## Mus musculus DUF4745 domain-containing protein (4931406P16Rik)

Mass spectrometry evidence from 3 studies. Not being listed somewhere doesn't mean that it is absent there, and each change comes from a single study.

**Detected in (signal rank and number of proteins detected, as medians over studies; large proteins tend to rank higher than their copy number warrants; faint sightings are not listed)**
- bone marrow-derived macrophages	no. 3400 of 6100 (1 study)
- MH22a cells	no. 4000 of 6300 (1 study)
- ML-1 cells	no. 4600 of 7100 (1 study)